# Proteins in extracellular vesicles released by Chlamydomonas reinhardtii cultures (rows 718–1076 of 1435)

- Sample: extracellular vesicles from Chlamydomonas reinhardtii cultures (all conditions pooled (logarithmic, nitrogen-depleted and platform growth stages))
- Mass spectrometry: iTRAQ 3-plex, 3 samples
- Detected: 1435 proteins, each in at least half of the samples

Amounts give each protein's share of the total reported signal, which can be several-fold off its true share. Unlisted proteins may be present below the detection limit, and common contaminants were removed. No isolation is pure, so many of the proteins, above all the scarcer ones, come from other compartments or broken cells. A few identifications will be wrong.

718. CHLRE_02g084150v5 Uncharacterized protein [0.028%]
719. AAT1 Alanine aminotransferase [0.028%]
720. CHLRE_02g095095v5 Pherophorin domain-containing protein [0.028%]
721. CHLRE_16g656500v5 Phospholipid-transporting ATPase [0.028%]
722. thioredoxin 2-cys peroxiredoxin, chloroplastic [0.028%]
723. CHLRE_17g709950v5 Uncharacterized protein [0.028%]
724. PsaD Photosystem I reaction center subunit II, 20 kDa [0.028%]
725. CHLRE_12g540500v5 Peroxisomal biogenesis factor 11 [0.028%]
726. CHLRE_17g731800v5 Kazal-like domain-containing protein [0.027%]
727. THS1 Threonine synthase [0.027%]
728. CHLRE_17g714800v5 Hydroxyproline-rich cell wall protein [0.027%]
729. SYP1 Qa-SNARE Sso1/Syntaxin1, PM-type [0.027%]
730. FLA14 Dynein light chain [0.027%]
731. BBS5 Bardet-biedl syndrome 5 protein [0.027%]
732. CHLRE_10g420850v5 SRCR domain-containing protein [0.027%]
733. CHLRE_12g526800v5 6-phosphogluconate dehydrogenase, decarboxylating [0.027%]
734. CHLRE_12g534050v5 Uncharacterized protein [0.027%]
735. CHLRE_19g750447v5 Peptidase S8/S53 domain-containing protein [0.027%]
736. CHLRE_02g105200v5 Saposin B-type domain-containing protein [0.026%]
737. CHLRE_16g664850v5 Protein kinase domain-containing protein [0.026%]
738. CHLRE_07g356600v5 Bifunctional lysine-specific demethylase and histidyl-hydroxylase [0.026%]
739. CHLRE_03g146527v5 glutamate-5-semialdehyde dehydrogenase [0.026%]
740. CHLRE_12g519900v5 Mur ligase central domain-containing protein [0.026%]
741. CHLRE_14g619100v5 ATP-dependent Clp protease proteolytic subunit [0.026%]
742. CHLRE_02g108900v5 EF-hand domain-containing protein [0.026%]
743. CHLRE_03g154250v5 Protein kinase domain-containing protein [0.026%]
744. EFG5 Elongation factor EF-Tu-like protein [0.026%]
745. CHLRE_01g016570v5 non-specific serine/threonine protein kinase [0.026%]
746. CHLRE_02g081250v5 Uncharacterized protein [0.026%]
747. CHLRE_08g364751v5 Pherophorin domain-containing protein [0.026%]
748. CHLRE_14g624950v5 Dynein-1, subspecies f [0.026%]
749. CHLRE_06g250450v5 Uncharacterized protein [0.025%]
750. CRT2 Calreticulin 2, calcium-binding protein [0.025%]
751. LciC Low-CO2 inducible protein LCIC [0.025%]
752. RPS27a Ribosomal protein S27a [0.025%]
753. CHLRE_07g319300v5 Uncharacterized protein [0.025%]
754. CHLRE_12g507750v5 Protein kinase domain-containing protein [0.025%]
755. CHLRE_06g273300v5 threonine--tRNA ligase [0.025%]
756. ATPvC V-type proton ATPase subunit C [0.025%]
757. CHLRE_01g009500v5 Uncharacterized protein [0.025%]
758. CHLRE_17g707100v5 Uncharacterized protein [0.025%]
759. NADP-mdh NADP-malate dehydrogenase [0.025%]
760. IFT20 Intraflagellar transport particle protein 20 [0.025%]
761. CHLRE_01g047950v5 Intraflagellar transport protein 27 [0.025%]
762. CHLRE_12g522300v5 EF-hand domain-containing protein [0.025%]
763. CHLRE_16g691150v5 Pyrrolo-quinoline quinone repeat domain-containing protein [0.025%]
764. CHLRE_17g723900v5 Uncharacterized protein [0.025%]
765. STA6 Glucose-1-phosphate adenylyltransferase [0.024%]
766. CHLRE_01g051300v5 Peptidase M43 pregnancy-associated plasma-A domain-containing protein [0.024%]
767. CCT8 T-complex protein, theta subunit [0.024%]
768. CHLRE_09g395250v5 Cilia- and flagella-associated protein 36 [0.024%]
769. CHLRE_09g406050v5 CTP synthase [0.024%]
770. CTR3 Copper transport accessory protein [0.024%]
771. CHLRE_06g251650v5 SPX domain-containing protein [0.024%]
772. STPK9 Serine/threonine protein kinase 9 [0.024%]
773. CHLRE_03g194200v5 pyruvate dehydrogenase (acetyl-transferring) [0.024%]
774. CHLRE_10g421300v5 Uncharacterized protein [0.024%]
775. CHLRE_01g000900v5 Uncharacterized protein [0.024%]
776. CHLRE_03g192201v5 Pherophorin domain-containing protein [0.024%]
777. CHLRE_05g246950v5 Uncharacterized protein [0.024%]
778. CHLRE_03g149100v5 Citrate synthase [0.024%]
779. GPX5 Glutathione peroxidase-like peroxiredoxin GPX5 [0.024%]
780. CHLRE_12g543500v5 PGG domain-containing protein [0.024%]
781. PRPS20 Plastid ribosomal protein S20 [0.024%]
782. PRPL6 Plastid ribosomal protein L6 [0.024%]
783. CHLRE_05g235700v5 Saposin B-type domain-containing protein [0.024%]
784. CHLRE_17g732350v5 Galactose oxidase-like Early set domain-containing protein [0.023%]
785. APE2 Triose phosphate translocator [0.023%]
786. RPL38 60S ribosomal protein L38 [0.023%]
787. POA4 Proteasome subunit alpha type [0.023%]
788. POR NADPH-protochlorophyllide oxidoreductase [0.023%]
789. CHLRE_12g508500v5 Peptidase M20 dimerisation domain-containing protein [0.023%]
790. CHLRE_16g677702v5 Uncharacterized protein [0.023%]
791. psbE Cytochrome b559 subunit alpha [0.023%]
792. psaA Photosystem I P700 chlorophyll a apoprotein A1 [0.023%]
793. CHLRE_01g034400v5 6-phosphogluconolactonase [0.023%]
794. CHLRE_12g554350v5 Uncharacterized protein [0.023%]
795. TIM Chloroplast triosephosphate isomerase [0.023%]
796. CHLRE_12g537200v5 2-oxoglutarate dehydrogenase, mitochondrial [0.023%]
797. CHLRE_10g427700v5 RNA helicase [0.023%]
798. CHLRE_16g660150v5 Small ribosomal subunit protein uS10 domain-containing protein [0.023%]
799. psbB Photosystem II CP47 reaction center protein [0.022%]
800. POC7 Centriole proteome protein [0.022%]
801. FNR1 Ferredoxin--NADP reductase, chloroplastic [0.022%]
802. CHLRE_12g556050v5 Large ribosomal subunit protein bL9c [0.022%]
803. CHLRE_10g463370v5 Uncharacterized protein [0.022%]
804. CHLRE_04g213450v5 Subunit of the ESCRT-III complex [0.022%]
805. IPA1 Importin subunit alpha [0.022%]
806. CHLRE_16g668700v5 Uncharacterized protein [0.022%]
807. CHLRE_12g536050v5 Phospholipid-transporting ATPase [0.022%]
808. CHLRE_16g693203v5 ABC transporter domain-containing protein [0.022%]
809. CHLRE_07g313250v5 ABC transporter domain-containing protein [0.022%]
810. CHLRE_03g191850v5 Ketoreductase domain-containing protein [0.022%]
811. PACRG Parkin-co-regulated gene product [0.022%]
812. CHLRE_03g196900v5 Uncharacterized protein [0.022%]
813. RPL37a Ribosomal protein L37a [0.022%]
814. CHLRE_16g650151v5 microtubule-severing ATPase [0.021%]
815. CHLRE_03g194350v5 Proton pump-interactor 1 [0.021%]
816. PCY1 Plastocyanin [0.021%]
817. CHLRE_11g482952v5 Pherophorin domain-containing protein [0.021%]
818. rpoC1A DNA-directed RNA polymerase subunit beta' N-terminal section [0.021%]
819. CHLRE_16g690000v5 Hydroxyproline O-arabinosyltransferase-like domain-containing protein [0.021%]
820. CHLRE_07g342800v5 2-oxoadipate dioxygenase/decarboxylase [0.021%]
821. CHLRE_07g333950v5 SM/Sec1-family protein [0.021%]
822. CHLRE_16g675550v5 Peptidylprolyl isomerase [0.021%]
823. CHLRE_06g294400v5 Nicastrin [0.021%]
824. CHLRE_06g278225v5 Uncharacterized protein [0.021%]
825. CHLRE_16g654500v5 Eukaryotic translation initiation factor 3 subunit F [0.021%]
826. CHLRE_11g481250v5 AB hydrolase-1 domain-containing protein [0.021%]
827. CHLRE_05g234638v5 amidophosphoribosyltransferase [0.021%]
828. CHLRE_12g529150v5 protein-serine/threonine phosphatase [0.02%]
829. CHLRE_15g643550v5 pyridoxal 5'-phosphate synthase (glutamine hydrolyzing) [0.02%]
830. CHLRE_01g004900v5 DJ-1/PfpI domain-containing protein [0.02%]
831. CHLRE_01g043750v5 Bardet-biedl syndrome 7 protein [0.02%]
832. CHLRE_03g204450v5 4Fe-4S ferredoxin-type domain-containing protein [0.02%]
833. CHLRE_14g631350v5 Peptidase M43 pregnancy-associated plasma-A domain-containing protein [0.02%]
834. CHLRE_10g444700v5 1,4-alpha-glucan branching enzyme [0.02%]
835. CHLRE_16g662450v5 PPPDE domain-containing protein [0.02%]
836. CHLRE_17g721450v5 Uncharacterized protein [0.02%]
837. CHLRE_09g402450v5 26S proteasome regulatory subunit 6B homolog [0.02%]
838. ATPvH V-type proton ATPase subunit H [0.02%]
839. KAS2 3-oxoacyl-[acyl-carrier-protein] synthase [0.02%]
840. CHLRE_10g418950v5 Kinesin motor domain-containing protein [0.02%]
841. CHLRE_12g510450v5 40S ribosomal protein S28 [0.02%]
842. QCR1 Ubiquinol:cytochrome c oxidoreductase 50 kDa core 1 subunit [0.02%]
843. CHLRE_03g154950v5 Uncharacterized protein [0.02%]
844. SHMT3 Serine hydroxymethyltransferase [0.02%]
845. CHLRE_17g734400v5 Cullin family profile domain-containing protein [0.02%]
846. CHLRE_03g160200v5 procollagen-proline 4-dioxygenase [0.019%]
847. CHLRE_09g397200v5 Uncharacterized protein [0.019%]
848. CHLRE_11g476325v5 phosphoenolpyruvate carboxylase [0.019%]
849. CHLRE_10g439550v5 Oxidation resistance protein 1 [0.019%]
850. CHLRE_06g257250v5 Bardet-Biedl syndrome 2 protein homolog [0.019%]
851. MIP1 Aquaporin, glycerol transport activity [0.019%]
852. CHLRE_16g685650v5 Ionotropic glutamate receptor C-terminal domain-containing protein [0.019%]
853. CHLRE_03g176400v5 Protein kinase domain-containing protein [0.019%]
854. CHLRE_06g278221v5 Uncharacterized protein [0.019%]
855. CHLRE_01g011100v5 Terpene cyclase/mutase family member [0.019%]
856. ADH1 Dual function alcohol dehydrogenase / acetaldehyde dehydrogenase [0.019%]
857. CHLRE_16g682300v5 40S ribosomal protein S26 [0.019%]
858. CHLRE_03g200991v5 Protein BCCIP homolog [0.019%]
859. CHLRE_01g031500v5 Laccase [0.019%]
860. FKB12 Peptidylprolyl isomerase [0.019%]
861. RSP9 Radial spoke protein 9 [0.019%]
862. CHLRE_06g278300v5 ALA-interacting subunit [0.019%]
863. EIF3I Eukaryotic translation initiation factor 3 subunit I [0.019%]
864. CHLRE_01g005150v5 Serine glyoxylate aminotransferase [0.018%]
865. CHLRE_09g405100v5 Uncharacterized protein [0.018%]
866. ATO1 Acetyl-CoA acyltransferase [0.018%]
867. CHLRE_02g088600v5 ATP citrate synthase [0.018%]
868. CHLRE_02g142650v5 Pherophorin domain-containing protein [0.018%]
869. CHLRE_03g205473v5 Uncharacterized protein [0.018%]
870. CHLRE_12g497350v5 Uncharacterized protein [0.018%]
871. CHLRE_17g724200v5 Lupus La protein [0.018%]
872. LhcII-1.3 Chlorophyll a-b binding protein, chloroplastic [0.018%]
873. POA1 Proteasome subunit alpha type [0.018%]
874. CHLRE_03g210177v5 Caltractin [0.018%]
875. CHLRE_09g391023v5 Serine/threonine-protein phosphatase [0.018%]
876. CHLRE_11g467531v5 Flagellar associated protein [0.018%]
877. CHLRE_06g310950v5 FAD dependent oxidoreductase domain-containing protein [0.018%]
878. CHLRE_11g481000v5 Protein kinase domain-containing protein [0.018%]
879. RBD2 Rubredoxin [0.018%]
880. VAMP71 R-SNARE protein, VAMP72-family [0.018%]
881. CHLRE_15g640750v5 Protein kinase domain-containing protein [0.018%]
882. FAP224 Flagellar associated protein [0.018%]
883. CHLRE_14g614900v5 glutamine--tRNA ligase [0.018%]
884. RPL35 Ribosomal protein L35 [0.018%]
885. CHLRE_16g662250v5 Sortilin [0.018%]
886. CHLRE_16g676197v5 26S proteasome non-ATPase regulatory subunit 2 homolog [0.018%]
887. CHLRE_11g467781v5 ABC transporter domain-containing protein [0.018%]
888. CHLRE_07g348500v5 S1 motif domain-containing protein [0.018%]
889. SCL27 SR protein factor [0.018%]
890. FBP1 Fructose-1,6-bisphosphatase [0.018%]
891. CHLRE_09g416650v5 Glycosyltransferase [0.018%]
892. CHLRE_06g300750v5 Intron-binding protein aquarius [0.018%]
893. CHLRE_13g607300v5 Mitogen-activated protein kinase [0.018%]
894. CHLRE_16g689050v5 Acyl-coenzyme A oxidase [0.018%]
895. ALD1 Aldehyde dehydrogenase [0.018%]
896. CHLRE_09g387900v5 Uncharacterized protein [0.018%]
897. CHLRE_12g527050v5 CRAL-TRIO domain-containing protein [0.018%]
898. RPS25 Ribosomal protein S25 [0.017%]
899. CHLRE_02g112150v5 Phospholipase B-like [0.017%]
900. CHLRE_09g394550v5 ribose-phosphate diphosphokinase [0.017%]
901. CHLRE_01g034000v5 Importin N-terminal domain-containing protein [0.017%]
902. CHLRE_06g291850v5 Uncharacterized protein [0.017%]
903. Rca Rubisco activase [0.017%]
904. CHLRE_10g421650v5 Bidirectional sugar transporter SWEET [0.017%]
905. CHLRE_16g650750v5 EF-hand domain-containing protein [0.017%]
906. CHLRE_05g242400v5 Thylakoid membrane protein [0.017%]
907. CHLRE_03g148750v5 Chlorophyllase [0.017%]
908. CGL30 PsbP C-terminal domain-containing protein [0.017%]
909. PSAH Subunit H of photosystem I [0.017%]
910. CHLRE_06g263250v5 Uncharacterized protein [0.017%]
911. CHLRE_01g054550v5 TIR domain-containing protein [0.017%]
912. CHLRE_12g557600v5 adenylate kinase [0.017%]
913. CHLRE_02g118850v5 Acyl-coa-binding protein [0.017%]
914. CHLRE_08g365692v5 Uncharacterized protein [0.017%]
915. VIG1 Vasa intronic gene [0.017%]
916. CHLRE_07g321300v5 YdbS-like PH domain-containing protein [0.017%]
917. CHLRE_10g437000v5 YHYH domain-containing protein [0.017%]
918. PHOB Alpha-1,4 glucan phosphorylase [0.016%]
919. CHLRE_10g450350v5 Intraflagellar transport protein 25 [0.016%]
920. GRX2 Glutaredoxin, CPYC type [0.016%]
921. CHLRE_09g394102v5 Guanylate kinase 1 [0.016%]
922. psaB Photosystem I P700 chlorophyll a apoprotein A2 [0.016%]
923. CHLRE_11g467717v5 CN hydrolase domain-containing protein [0.016%]
924. CHLRE_08g376100v5 3'(2'),5'-bisphosphate nucleotidase 1 [0.016%]
925. FAP35 Flagellar associated protein [0.016%]
926. psbC Photosystem II CP43 reaction center protein [0.016%]
927. CHLRE_02g089450v5 Hydroxyproline-rich glycoprotein [0.016%]
928. CHLRE_16g692650v5 Peptidase S9 prolyl oligopeptidase catalytic domain-containing protein [0.016%]
929. ASA3 Mitochondrial F1F0 ATP synthase associated 36.3 kDa protein [0.016%]
930. CNK2 NIMA-related kinase 2 [0.016%]
931. CHLRE_06g278098v5 Uncharacterized protein [0.016%]
932. CHLRE_03g197500v5 EF-hand domain-containing protein [0.016%]
933. CHLRE_09g406700v5 Peptidase S8/S53 domain-containing protein [0.016%]
934. CHLRE_06g251200v5 Intraflagellar transport protein 43 [0.016%]
935. CHLRE_06g280950v5 Pyruvate kinase [0.016%]
936. HON1 Histone H1 [0.016%]
937. SNE1 Sugar nucleotide epimerase [0.016%]
938. CHLRE_03g194517v5 CCHC-type domain-containing protein [0.016%]
939. MRPL29 Mitochondrial ribosomal protein L29 [0.015%]
940. CHLRE_01g004950v5 DJ-1/PfpI domain-containing protein [0.015%]
941. CHLRE_10g428664v5 Uncharacterized protein [0.015%]
942. CHLRE_01g043800v5 Uncharacterized protein [0.015%]
943. CHLRE_09g403219v5 DNA-directed RNA polymerases I, II, and III subunit RPABC1 [0.015%]
944. CHLRE_01g045200v5 Allene oxide cyclase barrel-like domain-containing protein [0.015%]
945. CHLRE_16g690879v5 Band 7 domain-containing protein [0.015%]
946. CHLRE_09g410600v5 Protein phosphatase 2C [0.015%]
947. CHLRE_16g690950v5 Pyrrolo-quinoline quinone repeat domain-containing protein [0.015%]
948. Pmp1 LciB [0.015%]
949. VPS26 Subunit of retromer complex [0.015%]
950. CHLRE_17g736100v5 LysM domain-containing protein [0.015%]
951. CHLRE_01g004450v5 Uncharacterized protein [0.015%]
952. CHLRE_03g146187v5 N-acetyl-gamma-glutamyl-phosphate reductase [0.015%]
953. CHLRE_04g218500v5 ShKT domain-containing protein [0.015%]
954. PRPS16 Plastid ribosomal protein S16 [0.015%]
955. CHLRE_10g424900v5 Fe2OG dioxygenase domain-containing protein [0.015%]
956. CHLRE_11g474950v5 Uncharacterized protein [0.015%]
957. CHLRE_02g095130v5 FAS1 domain-containing protein [0.015%]
958. CHLRE_17g731500v5 Right handed beta helix domain-containing protein [0.015%]
959. CHLRE_17g743897v5 thioredoxin-dependent peroxiredoxin [0.015%]
960. CHLRE_09g394251v5 Sperm-associated antigen 6 [0.015%]
961. AP1M1 Mu1-Adaptin [0.015%]
962. CHLRE_17g708350v5 Uncharacterized protein [0.015%]
963. CHLRE_10g441200v5 HTH La-type RNA-binding domain-containing protein [0.015%]
964. CHLRE_03g173900v5 Zinc finger protein, RING-type [0.014%]
965. CHLRE_09g399701v5 Uncharacterized protein [0.014%]
966. CHLRE_10g427800v5 WSC domain-containing protein [0.014%]
967. BBS3B ARF-like small GTPase [0.014%]
968. POA3 Proteasome subunit alpha type [0.014%]
969. CHLRE_09g416750v5 CCT-beta [0.014%]
970. CHLRE_11g481126v5 FAD-binding FR-type domain-containing protein [0.014%]
971. EIF3K Eukaryotic translation initiation factor 3 subunit K [0.014%]
972. CHLRE_14g614350v5 Uncharacterized protein [0.014%]
973. CHLRE_12g496350v5 SSD domain-containing protein [0.014%]
974. CYN19-3 Peptidyl-prolyl cis-trans isomerase [0.014%]
975. CHLRE_06g307650v5 Glycoside-hydrolase family GH114 TIM-barrel domain-containing protein [0.014%]
976. UBCX Ubiquitin-conjugating enzyme E2 isoform [0.014%]
977. RIB72 Protofilament ribbon protein of flagellar microtubules [0.014%]
978. CHLRE_08g358850v5 Transmembrane protein [0.014%]
979. CHLRE_14g619166v5 non-specific serine/threonine protein kinase [0.014%]
980. CLPP4 ATP-dependent Clp protease proteolytic subunit [0.014%]
981. ATP2 ATP synthase subunit beta [0.014%]
982. CHLRE_09g414150v5 Glycosyl transferase CAP10 domain-containing protein [0.014%]
983. FKB16-3 Peptidylprolyl isomerase [0.014%]
984. SHKG1 3-phosphoshikimate 1-carboxyvinyltransferase [0.014%]
985. RABC3 Small rab-related GTPase [0.014%]
986. CYN22 Peptidyl-prolyl cis-trans isomerase [0.014%]
987. ch1 Histone H1 [0.014%]
988. CHLRE_09g415050v5 Uncharacterized protein [0.014%]
989. CHLRE_06g258733v5 2-isopropylmalate synthase [0.014%]
990. FTSH2 Membrane AAA-metalloprotease [0.014%]
991. CHLRE_03g202950v5 Calmodulin [0.014%]
992. PFK2 Phosphofructokinase family protein [0.014%]
993. CHLRE_17g702950v5 GPR1/FUN34/yaaH family protein [0.014%]
994. RPL11 Ribosomal protein L11 [0.014%]
995. CHLRE_09g410650v5 ATP phosphoribosyltransferase [0.013%]
996. CHLRE_06g280900v5 Golgi SNAP receptor complex member 1 [0.013%]
997. CHLRE_12g537581v5 MGS-like domain-containing protein [0.013%]
998. Cds1 ATP-binding cassette half-transporter cadmium sensitive 1 [0.013%]
999. MAPK6 Mitogen-activated protein kinase [0.013%]
1000. CHLRE_02g145800v5 Malate dehydrogenase [0.013%]
1001. CHLRE_12g508150v5 Chromatin-remodeling complex ATPase [0.013%]
1002. CHLRE_01g000350v5 FAD-binding FR-type domain-containing protein [0.013%]
1003. IPY3 Soluble inorganic pyrophosphatase [0.013%]
1004. CHLRE_09g390541v5 Serine aminopeptidase S33 domain-containing protein [0.013%]
1005. FTSH1 Membrane AAA-metalloprotease [0.013%]
1006. SMP4 Small nuclear ribonucleoprotein Sm D2 [0.013%]
1007. OGD2 Dihydrolipoamide succinyltransferase, oxoglutarate dehydrogenase E2 component [0.013%]
1008. EIF3E Eukaryotic translation initiation factor 3 subunit E [0.013%]
1009. CHLRE_16g680700v5 Uncharacterized protein [0.013%]
1010. CHLRE_02g142206v5 Uncharacterized protein [0.013%]
1011. CHLRE_13g590650v5 DUF1421 domain-containing protein [0.013%]
1012. CHLRE_14g621000v5 Crooked neck protein [0.013%]
1013. CHLRE_10g417950v5 Ribosome biogenesis protein BOP1 homolog [0.013%]
1014. MSD1 Superoxide dismutase [0.013%]
1015. CHLRE_06g269050v5 NAD(P)-binding domain-containing protein [0.013%]
1016. CHLRE_17g707900v5 Uncharacterized protein [0.013%]
1017. CHLRE_10g448977v5 Uncharacterized protein [0.013%]
1018. HSP22E Heat shock protein 22E [0.013%]
1019. CHLRE_02g084400v5 Fe2OG dioxygenase domain-containing protein [0.013%]
1020. CHLRE_17g700750v5 GPR1/FUN34/yaaH family protein [0.013%]
1021. CHLRE_14g618550v5 SPARK domain-containing protein [0.013%]
1022. NUO6 NADH dehydrogenase [ubiquinone] flavoprotein 1, mitochondrial [0.013%]
1023. CHLRE_04g219150v5 Uncharacterized protein [0.013%]
1024. CHLRE_06g288500v5 Nucleotide-diphospho-sugar transferase domain-containing protein [0.013%]
1025. CHLRE_17g726850v5 TROVE domain-containing protein [0.013%]
1026. CHLRE_02g083800v5 NAD(P)-binding domain-containing protein [0.013%]
1027. CHLRE_12g484250v5 Dynein-1, subspecies f [0.013%]
1028. CHLRE_09g386200v5 RNA-editing substrate-binding complex 6 protein domain-containing protein [0.013%]
1029. CHLRE_12g551800v5 Nudix hydrolase domain-containing protein [0.013%]
1030. CCT1 T-complex protein 1, alpha subunit [0.013%]
1031. CHLRE_06g310100v5 Protein kinase domain-containing protein [0.013%]
1032. CHLRE_10g439600v5 Protein ROOT HAIR DEFECTIVE 3 homolog [0.013%]
1033. CHLRE_09g401050v5 Right handed beta helix domain-containing protein [0.012%]
1034. CHLRE_13g564500v5 Uncharacterized protein [0.012%]
1035. CHLRE_16g665600v5 Casein kinase 2 alpha chain, CK2A [0.012%]
1036. CHLRE_14g614300v5 Inosine-5-monophosphate dehydrogenase [0.012%]
1037. CHLRE_13g579901v5 Protease Do-like PDZ domain-containing protein [0.012%]
1038. CHLRE_06g306700v5 EF-hand domain-containing protein [0.012%]
1039. CHLRE_06g252450v5 Uncharacterized protein [0.012%]
1040. CHLRE_09g398250v5 Uncharacterized protein [0.012%]
1041. CHLRE_10g424000v5 Uncharacterized protein [0.012%]
1042. CHLRE_07g335400v5 ABC transporter domain-containing protein [0.012%]
1043. RPL26 Ribosomal protein L26 [0.012%]
1044. CHLRE_06g273413v5 SAM-dependent MTase RsmB/NOP-type domain-containing protein [0.012%]
1045. cox2b Cytochrome c oxidase subunit II, protein IIb of split subunit [0.012%]
1046. CHLRE_24g755497v5 Uncharacterized protein [0.012%]
1047. CHLRE_12g509000v5 Mitogen-activated protein kinase [0.012%]
1048. Lhcb3 Chlorophyll a-b binding protein, chloroplastic [0.012%]
1049. FAP Fatty acid photodecarboxylase, chloroplastic [0.012%]
1050. CHLRE_03g211521v5 UspA domain-containing protein [0.012%]
1051. CHLRE_06g255200v5 C-type lectin domain-containing protein [0.012%]
1052. RPS17 Ribosomal protein S17 [0.012%]
1053. CHLRE_06g296300v5 SRCR domain-containing protein [0.012%]
1054. CHLRE_04g215500v5 Uncharacterized protein [0.012%]
1055. CHLRE_09g416800v5 Uncharacterized protein [0.012%]
1056. CHLRE_05g242300v5 Eukaryotic translation initiation factor 3 subunit 7 [0.012%]
1057. CHLRE_11g477850v5 Uncharacterized protein [0.012%]
1058. CHLRE_03g203569v5 Uncharacterized protein [0.012%]
1059. SERRS2 Seryl-trna synthetase [0.011%]
1060. CHLRE_14g633750v5 TOG domain-containing protein [0.011%]
1061. CHLRE_06g299700v5 SOUL heme-binding protein [0.011%]
1062. CHLRE_11g480250v5 Fungal lipase-type domain-containing protein [0.011%]
1063. CHLRE_03g181450v5 Tectonic-1-3 N-terminal domain-containing protein [0.011%]
1064. CHLRE_04g225200v5 Uncharacterized protein [0.011%]
1065. CHLRE_10g432600v5 Sulfatase N-terminal domain-containing protein [0.011%]
1066. CHLRE_02g087150v5 Uncharacterized protein [0.011%]
1067. CHLRE_07g325550v5 Diacylglycerol kinase [0.011%]
1068. CHLRE_03g178350v5 EF-hand domain-containing protein [0.011%]
1069. MME2 Malic enzyme [0.011%]
1070. SYP6 Qc-SNARE protein, Tlg1/Syntaxin 6-family [0.011%]
1071. CHLRE_17g742300v5 glutathione transferase [0.011%]
1072. CHLRE_07g314900v5 RNA helicase [0.011%]
1073. CHLRE_06g278103v5 DOMON domain-containing protein [0.011%]
1074. CHLRE_16g677450v5 Glucose-6-phosphate 1-epimerase [0.011%]
1075. CHLRE_07g346950v5 Uncharacterized protein [0.011%]
1076. CHLRE_12g517000v5 Protein kinase domain-containing protein [0.011%]